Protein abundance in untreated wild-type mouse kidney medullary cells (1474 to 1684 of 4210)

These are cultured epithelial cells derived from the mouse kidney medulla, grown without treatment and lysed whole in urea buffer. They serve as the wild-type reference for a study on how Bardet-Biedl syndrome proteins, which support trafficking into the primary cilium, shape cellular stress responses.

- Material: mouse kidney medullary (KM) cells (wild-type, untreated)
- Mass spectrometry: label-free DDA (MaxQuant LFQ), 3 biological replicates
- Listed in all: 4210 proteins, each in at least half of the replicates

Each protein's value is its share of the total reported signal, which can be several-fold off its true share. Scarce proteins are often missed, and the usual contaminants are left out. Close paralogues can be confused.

rank,gene name,protein name,abundance (ppm),found in
1474,Drg1,Developmentally-regulated GTP-binding protein 1,86,3/3
1475,Mbnl2,Muscleblind-like protein 2,86,3/3
1476,Scin,Scinderin,85,3/3
1477,Pura,Transcriptional activator protein Pur-alpha,85,3/3
1478,Nploc4,Nuclear protein localization protein 4 homolog,85,3/3
1479,Stk3,Serine/threonine-protein kinase 3,85,3/3
1480,Ppfibp1,Liprin-beta-1,85,3/3
1481,Mlf2,Myeloid leukemia factor 2,85,3/3
1482,Sec22b,Vesicle-trafficking protein SEC22b,85,3/3
1483,Exosc6,Exosome complex component MTR3,85,3/3
1484,Mrpl11,Large ribosomal subunit protein uL11m,85,3/3
1485,Osbpl3,Oxysterol-binding protein,85,3/3
1486,Pitpnb,Phosphatidylinositol transfer protein beta isoform,85,3/3
1487,Myo5a,Unconventional myosin-Va,85,3/3
1488,Gnai3,Guanine nucleotide-binding protein G(i) subunit alpha-3,84,3/3
1489,Snrpb2,U2 small nuclear ribonucleoprotein B'',84,3/3
1490,Thoc1,THO complex subunit 1,84,3/3
1491,Mre11,Double-strand break repair protein MRE11,84,3/3
1492,Tubb2b,Tubulin beta-2B chain,84,3/3
1493,Ints3,Integrator complex subunit 3,84,3/3
1494,Nup188,Nucleoporin NUP188,84,3/3
1495,Trip10,Cdc42-interacting protein 4,84,3/3
1496,Ubl5,Ubiquitin-like protein 5,84,3/3
1497,Tnpo3,Transportin-3,83,3/3
1498,Specc1,Cytospin-B,83,3/3
1499,Cpt2,"Carnitine O-palmitoyltransferase 2, mitochondrial",83,3/3
1500,Riox2,Ribosomal oxygenase 2,83,3/3
1501,Mtdh,Protein LYRIC,83,3/3
1502,Timm50,Mitochondrial import inner membrane translocase subunit TIM50,83,3/3
1503,Bcat2,"Branched-chain-amino-acid aminotransferase, mitochondrial",83,3/3
1504,Poldip3,Polymerase delta-interacting protein 3,83,3/3
1505,Fam98b,Protein FAM98B,83,3/3
1506,Hgs,Hepatocyte growth factor-regulated tyrosine kinase substrate,82,3/3
1507,Ube3a,Ubiquitin-protein ligase E3A,82,3/3
1508,Polr2c,DNA-directed RNA polymerase II subunit RPB3,82,3/3
1509,Prkar2b,cAMP-dependent protein kinase type II-beta regulatory subunit,82,3/3
1510,Lamtor5,Ragulator complex protein LAMTOR5,82,3/3
1511,Wdr33,pre-mRNA 3' end processing protein WDR33,82,3/3
1512,Cox7a2,"Cytochrome c oxidase subunit 7A2, mitochondrial",82,3/3
1513,Sugt1,Protein SGT1 homolog,81,3/3
1514,Dnajc3,DnaJ homolog subfamily C member 3,81,3/3
1515,Esrp1,Epithelial splicing regulatory protein 1,81,3/3
1516,Timm10,Mitochondrial import inner membrane translocase subunit Tim10,81,3/3
1517,Gtf3c1,General transcription factor 3C polypeptide 1,81,3/3
1518,Hat1,Histone acetyltransferase type B catalytic subunit,81,3/3
1519,Inf2,Inverted formin-2,81,3/3
1520,Ccdc12,Coiled-coil domain-containing protein 12,81,3/3
1521,Scaf11,SR-related CTD-associated factor 11,81,3/3
1522,Pus1,Pseudouridylate synthase 1 homolog,81,3/3
1523,Gprc5a,Retinoic acid-induced protein 3,81,3/3
1524,Thoc6,THO complex subunit 6 homolog,81,3/3
1525,Utp6,U3 small nucleolar RNA-associated protein 6 homolog,80,3/3
1526,Cisd3,"CDGSH iron-sulfur domain-containing protein 3, mitochondrial",80,3/3
1527,Map1s,Microtubule-associated protein 1S,80,3/3
1528,Nvl,Nuclear valosin-containing protein-like,80,3/3
1529,Exosc2,Exosome complex component RRP4,80,3/3
1530,Rpp30,Ribonuclease P protein subunit p30,80,3/3
1531,Fbln2,Fibulin-2,80,3/3
1532,Ndufa2,NADH dehydrogenase [ubiquinone] 1 alpha subcomplex subunit 2,80,3/3
1533,Snx1,Sorting nexin-1,80,3/3
1534,Sbds,Ribosome maturation protein SBDS,80,3/3
1535,Ndufs3,"NADH dehydrogenase [ubiquinone] iron-sulfur protein 3, mitochondrial",80,3/3
1536,Mecr,"Enoyl-[acyl-carrier-protein] reductase, mitochondrial",80,3/3
1537,Pum2,Pumilio homolog 2,80,3/3
1538,Mrps30,Large ribosomal subunit protein mL65,79,3/3
1539,Exosc5,Exosome complex component RRP46,79,3/3
1540,Slc15a4,Solute carrier family 15 member 4,79,2/3
1541,Eif4a2,Eukaryotic initiation factor 4A-II,79,3/3
1542,Cd9,CD9 antigen,79,3/3
1543,Cul2,Cullin-2,79,3/3
1544,Faf2,FAS-associated factor 2,79,3/3
1545,Usp47,Ubiquitin carboxyl-terminal hydrolase 47,79,3/3
1546,Btaf1,B-TFIID TATA-box binding protein associated factor 1,79,3/3
1547,Sfxn3,Sideroflexin-3,79,3/3
1548,Glo1,Lactoylglutathione lyase,79,3/3
1549,Mpst,3-mercaptopyruvate sulfurtransferase,79,3/3
1550,Clpx,"ATP-dependent clpX-like chaperone, mitochondrial",79,3/3
1551,Ncapd2,Condensin complex subunit 1,79,3/3
1552,Zc3h14,Zinc finger CCCH domain-containing protein 14,79,3/3
1553,Ddx51,ATP-dependent RNA helicase DDX51,79,3/3
1554,Chchd2,Coiled-coil-helix-coiled-coil-helix domain-containing protein 2,79,3/3
1555,Coa7,Cytochrome c oxidase assembly factor 7,79,3/3
1556,Crip2,Cysteine-rich protein 2,78,3/3
1557,Ehd2,EH domain-containing protein 2,78,3/3
1558,Vdac3,Non-selective voltage-gated ion channel VDAC3,78,3/3
1559,Yap1,Transcriptional coactivator YAP1,78,3/3
1560,Sdf2,Stromal cell-derived factor 2,78,3/3
1561,Ptpn23,Tyrosine-protein phosphatase non-receptor type 23,78,3/3
1562,Sfr1,Swi5-dependent recombination DNA repair protein 1 homolog,78,3/3
1563,Alad,Delta-aminolevulinic acid dehydratase,78,3/3
1564,Clpb,Mitochondrial disaggregase,78,3/3
1565,Thoc5,THO complex subunit 5 homolog,78,3/3
1566,Rab1b,Ras-related protein Rab-1B,78,3/3
1567,Smad2,Mothers against decapentaplegic homolog 2,77,3/3
1568,Tpx2,Targeting protein for Xklp2,77,3/3
1569,Ndufs6,"NADH dehydrogenase [ubiquinone] iron-sulfur protein 6, mitochondrial",77,3/3
1570,Naga,Alpha-N-acetylgalactosaminidase,77,3/3
1571,Nsdhl,"Sterol-4-alpha-carboxylate 3-dehydrogenase, decarboxylating",77,3/3
1572,Sptlc1,Serine palmitoyltransferase 1,77,3/3
1573,Imp4,U3 small nucleolar ribonucleoprotein protein IMP4,77,3/3
1574,Svil,Supervillin,77,3/3
1575,Pard6b,Partitioning defective 6 homolog beta,77,3/3
1576,Pef1,Peflin,77,3/3
1577,Mtx1,Metaxin-1,76,3/3
1578,Kdm2a,Lysine-specific demethylase 2A,76,3/3
1579,Lman1,Protein ERGIC-53,76,3/3
1580,Cnpy3,Protein canopy homolog 3,76,3/3
1581,Stx12,Syntaxin-12,76,3/3
1582,Ddx20,Probable ATP-dependent RNA helicase DDX20,76,3/3
1583,Mrpl15,Large ribosomal subunit protein uL15m,76,3/3
1584,Bcar1,Breast cancer anti-estrogen resistance protein 1,76,3/3
1585,Junb,Transcription factor JunB,76,3/3
1586,Diaph1,Protein diaphanous homolog 1,76,3/3
1587,Irf2bp2,Interferon regulatory factor 2-binding protein 2,76,3/3
1588,Samm50,Sorting and assembly machinery component 50 homolog,76,3/3
1589,Top1,DNA topoisomerase 1,75,3/3
1590,Kpna3,Importin subunit alpha-4,75,3/3
1591,Ddx54,ATP-dependent RNA helicase DDX54,75,3/3
1592,Arhgap1,Rho GTPase-activating protein 1,75,3/3
1593,Papss1,Bifunctional 3'-phosphoadenosine 5'-phosphosulfate synthase 1,75,3/3
1594,Chaf1b,Chromatin assembly factor 1 subunit B,75,3/3
1595,Pold2,DNA polymerase delta subunit 2,75,3/3
1596,Vps26a,Vacuolar protein sorting-associated protein 26A,75,3/3
1597,Nedd4l,E3 ubiquitin-protein ligase,75,3/3
1598,Prpf38a,Pre-mRNA-splicing factor 38A,75,3/3
1599,Gtf3c4,General transcription factor 3C polypeptide 4,75,3/3
1600,Scpep1,Retinoid-inducible serine carboxypeptidase,74,3/3
1601,Ppwd1,Peptidylprolyl isomerase domain and WD repeat-containing protein 1,74,3/3
1602,Smarcb1,SWI/SNF-related matrix-associated actin-dependent regulator of chromatin subfamily B member 1,74,3/3
1603,Xrcc5,X-ray repair cross-complementing protein 5,74,3/3
1604,Ubqln1,Ubiquilin-1,74,3/3
1605,Gigyf2,GRB10-interacting GYF protein 2,74,3/3
1606,Slk,STE20-like serine/threonine-protein kinase,74,3/3
1607,Exosc4,Exosome complex component RRP41,74,3/3
1608,Trmt112,Multifunctional methyltransferase subunit TRM112-like protein,74,3/3
1609,Dnajc8,DnaJ homolog subfamily C member 8,74,3/3
1610,Atad2,ATPase family AAA domain-containing protein 2,74,3/3
1611,Nedd8,Ubiquitin-like protein NEDD8,74,3/3
1612,Gemin5,Gem-associated protein 5,74,3/3
1613,Mesd,LRP chaperone MESD,74,3/3
1614,Nup58,Nucleoporin p58/p45,74,3/3
1615,Bsg,Basigin,73,3/3
1616,Nnt,"NAD(P) transhydrogenase, mitochondrial",73,3/3
1617,Dcaf13,DDB1- and CUL4-associated factor 13,73,3/3
1618,Ythdf1,YTH domain-containing family protein 1,73,3/3
1619,Tacc3,Transforming acidic coiled-coil-containing protein 3,73,3/3
1620,Atox1,Copper transport protein ATOX1,73,3/3
1621,Hip1r,Huntingtin-interacting protein 1-related protein,73,3/3
1622,Chtop,Chromatin target of PRMT1 protein,73,3/3
1623,Sec23a,Protein transport protein Sec23A,73,3/3
1624,Llgl2,LLGL scribble cell polarity complex component 2,72,3/3
1625,Sema3c,Semaphorin-3C,72,3/3
1626,Nfu1,"NFU1 iron-sulfur cluster scaffold homolog, mitochondrial",72,3/3
1627,Snx12,Sorting nexin-12,72,3/3
1628,Adrm1,Proteasomal ubiquitin receptor ADRM1,72,3/3
1629,Rbpms,RNA-binding protein with multiple splicing,72,3/3
1630,Arf4,ADP-ribosylation factor 4,72,3/3
1631,Pgrmc1,Membrane-associated progesterone receptor component 1,72,3/3
1632,Nup54,Nuclear pore complex protein Nup54,71,3/3
1633,Sh3glb1,Endophilin-B1,71,3/3
1634,Arhgef1,Rho guanine nucleotide exchange factor 1,71,3/3
1635,Bphl,Serine hydrolase BPHL,71,3/3
1636,Ddx41,Probable ATP-dependent RNA helicase DDX41,71,3/3
1637,Kif20b,Kinesin-like protein KIF20B,71,3/3
1638,Parp1,Poly [ADP-ribose] polymerase,71,3/3
1639,Micall2,MICAL-like protein 2,71,3/3
1640,Ldlr,Low-density lipoprotein receptor,71,3/3
1641,Mrpl46,Large ribosomal subunit protein mL46,71,3/3
1642,Swap70,Switch-associated protein 70,71,3/3
1643,Lsm7,U6 snRNA-associated Sm-like protein LSm7,71,3/3
1644,Mepce,7SK snRNA methylphosphate capping enzyme,71,3/3
1645,Gmds,"GDP-mannose 4,6 dehydratase",70,3/3
1646,Thumpd1,THUMP domain-containing protein 1,70,3/3
1647,Bid,BH3-interacting domain death agonist,70,3/3
1648,Impa1,Inositol monophosphatase 1,70,3/3
1649,Tsg101,Tumor susceptibility gene 101 protein,70,3/3
1650,Pea15,Astrocytic phosphoprotein PEA-15,70,3/3
1651,Plgrkt,Plasminogen receptor (KT),70,3/3
1652,Gng5,Guanine nucleotide-binding protein G(I)/G(S)/G(O) subunit gamma-5,70,3/3
1653,Exosc1,Exosome complex component CSL4,70,3/3
1654,Cebpz,CCAAT/enhancer-binding protein zeta,70,3/3
1655,Vamp8,Vesicle-associated membrane protein 8,70,3/3
1656,Chaf1a,Chromatin assembly factor 1 subunit A,70,3/3
1657,Polr1d,DNA-directed RNA polymerases I and III subunit RPAC2,70,3/3
1658,Emg1,Ribosomal RNA small subunit methyltransferase NEP1,69,3/3
1659,Mrpl45,Large ribosomal subunit protein mL45,69,3/3
1660,Cdh2,Cadherin-2,69,3/3
1661,Ddah1,"N(G),N(G)-dimethylarginine dimethylaminohydrolase 1",69,3/3
1662,Nae1,NEDD8-activating enzyme E1 regulatory subunit,69,3/3
1663,Marcksl1,MARCKS-related protein,69,3/3
1664,Mrpl28,Large ribosomal subunit protein bL28m,69,3/3
1665,Nub1,NEDD8 ultimate buster 1,69,3/3
1666,Marf1,Meiosis regulator and mRNA stability factor 1,69,3/3
1667,Sf3b4,Splicing factor 3B subunit 4,69,3/3
1668,Hmgb3,High mobility group protein B3,69,3/3
1669,Chchd4,Mitochondrial intermembrane space import and assembly protein 40,69,3/3
1670,Scrib,Protein scribble homolog,69,3/3
1671,Gfpt1,Glutamine--fructose-6-phosphate aminotransferase [isomerizing] 1,69,3/3
1672,Pals2,Protein PALS2,69,3/3
1673,Rnf2,E3 ubiquitin-protein ligase RING2,68,3/3
1674,Tsn,Translin,68,3/3
1675,Rhog,Rho-related GTP-binding protein RhoG,68,3/3
1676,Mrpl1,Large ribosomal subunit protein uL1m,68,3/3
1677,Gpt2,Alanine aminotransferase 2,68,3/3
1678,Gdi1,Rab GDP dissociation inhibitor alpha,68,3/3
1679,Eed,Polycomb protein EED,67,3/3
1680,Cdc42bpb,Serine/threonine-protein kinase MRCK beta,67,3/3
1681,Ralb,Ras-related protein Ral-B,67,3/3
1682,Pfdn5,Prefoldin subunit 5,67,3/3
1683,Tecr,Very-long-chain enoyl-CoA reductase,67,3/3
1684,Hagh,"Hydroxyacylglutathione hydrolase, mitochondrial",67,3/3